## Negative-mode metabolites in cultured human CD19-directed CD8 CAR-T cells

Human CD8 T cells were activated with anti-CD3/anti-CD28 beads, transduced with a lentiviral CD19-BBz chimeric antigen receptor (an anti-CD19 scFv with 4-1BB and CD3-zeta signalling domains) and expanded with IL-2. Polar metabolites were extracted from the cells with cold methanol, acetonitrile and water and measured by reversed-phase LC-MS in negative ion mode. The project studied MCJ/DnaJC15, a mitochondrial protein that restrains respiratory Complex I.

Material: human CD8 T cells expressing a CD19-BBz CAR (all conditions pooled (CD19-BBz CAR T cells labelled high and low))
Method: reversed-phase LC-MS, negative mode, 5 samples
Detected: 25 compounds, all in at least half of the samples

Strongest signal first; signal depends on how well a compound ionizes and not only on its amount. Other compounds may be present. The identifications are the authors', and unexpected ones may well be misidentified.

rank	metabolite	seen in
1	Phosphate	5/5
2	Lactic acid	5/5
3	Pyrophosphate	5/5
4	Glyceraldehyde 3-phosphate or Dihydroxyacetone phosphate	5/5
5	Palmitic acid	5/5
6	Glucose	5/5
7	Malic acid	5/5
8	Pyruvic acid	5/5
9	FA 18:1	5/5
10	Citric acid	5/5
11	Pelargonic acid	5/5
12	Fructose 1,6-bisphosphate	5/5
13	Succinic acid	5/5
14	Capric acid	5/5
15	Fumaric acid	5/5
16	Linoleic acid	5/5
17	FA 16:1	5/5
18	2-Phosphoglyceric acid or 3-Phosphoglyceric acid	5/5
19	Myristic acid	5/5
20	Lauric acid	5/5
21	4-Acetamidobutanoic acid	5/5
22	ATP	5/5
23	2-Oxoglutaric acid	5/5
24	Phosphoenolpyruvic acid	3/5
25	Dodecanedioic acid	5/5

Lactate ranks near the top, with glycolytic intermediates such as triose phosphates, fructose 1,6-bisphosphate, phosphoglycerate and phosphoenolpyruvate also detected. This fits the strongly glycolytic metabolism of activated, IL-2-expanded T cells. Free fatty acids such as palmitate and FA 18:1 are prominent in this ion mode, alongside the TCA-cycle acids citrate, malate, succinate, fumarate and 2-oxoglutarate.